== mma-1 (Leucine-rich PPR motif-containing protein, mitochondrial) in Caenorhabditis elegans ==

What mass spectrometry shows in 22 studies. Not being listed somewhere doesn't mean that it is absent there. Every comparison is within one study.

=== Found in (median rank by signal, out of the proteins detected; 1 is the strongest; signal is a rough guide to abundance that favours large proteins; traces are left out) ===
young adult: rank 430 of 5200 (2 studies, 200 to 670)
whole animal: rank 720 of 5000 (3 studies, 670 to 780)
larva: rank 630 of 3300 (1 study)
gonad: rank 740 of 2500 (1 study)
dauer larva: rank 1000 of 3100 (1 study)
whole organism: rank 1500 of 4500 (5 studies, 1200 to 2200)
L4 larva: rank 1000 of 1700 (1 study)
intestine: rank 1200 of 2100 (1 study)
whole body: rank 1800 of 5100 (5 studies, 800 to 2400)

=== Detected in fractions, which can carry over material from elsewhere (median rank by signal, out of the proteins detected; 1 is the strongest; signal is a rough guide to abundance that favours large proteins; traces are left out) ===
whole animal, insoluble fraction: rank 950 of 3900 (1 study)

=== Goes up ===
whole daf-2(e1370) mutant Caenorhabditis elegans larvae; L3 larvae (exiting dauer) vs dauer larvae: 2.5-fold (n=3)
insoluble fraction of lysate from non-synchronized hsp-17 deletion Caenorhabditis elegans heated at 37 °C; added Sip1 vs no added chaperone: 1.8-fold (n=4)

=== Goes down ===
whole L1 larvae of Caenorhabditis elegans (wild type N2); UV-B (60 mJ/cm2, 6 h) vs mock treatment: 1.6-fold (n=5)
whole L1 larvae of Caenorhabditis elegans lin-52(n771) mutants; UV-B (60 mJ/cm2, 6 h) vs mock treatment: 1.5-fold (n=5)
insoluble protein aggregates from Caenorhabditis elegans; day 6 vs day 0, wild type: 3.3-fold (n=3)
soluble fraction of lysate from non-synchronized hsp-17 deletion Caenorhabditis elegans heated at 37 °C; added Sip1 vs no added chaperone: 2.3-fold (n=4)
whole adult C. elegans worms; day 5 vs day 1 of adulthood, wild type: 2.7-fold (n=4)
whole adult C. elegans worms; day 15 vs day 1 of adulthood, wild type: 2.4-fold (n=4)

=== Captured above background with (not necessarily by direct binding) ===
RNA pull-downs of endogenous transcripts from UV-crosslinked young adult Caenorhabditis elegans N2 lysates; gld-1 mRNA pulldown vs no-target control: 3.8-fold (n=2)
antiserum co-immunoprecipitations from lysate of mixed-stage Caenorhabditis elegans worms; Sip1 pull-down vs pre-immune serum control, at 20 °C: 2.2-fold (n=3)
oligo(dT) pull-downs from young adult wild-type Caenorhabditis elegans worms; UV-crosslinked vs non-crosslinked oligo(dT) capture, wild type: 160-fold (n=2)
oligo(dT) pull-downs from young adult vhl-1(ok161) mutant Caenorhabditis elegans worms; UV-crosslinked vs non-crosslinked oligo(dT) capture, vhl-1(ok161) mutant: 19-fold (n=2)

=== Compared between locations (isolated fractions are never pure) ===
Caenorhabditis elegans; gonad vs intestine, single-worm tissue: 2.4-fold higher (n=6)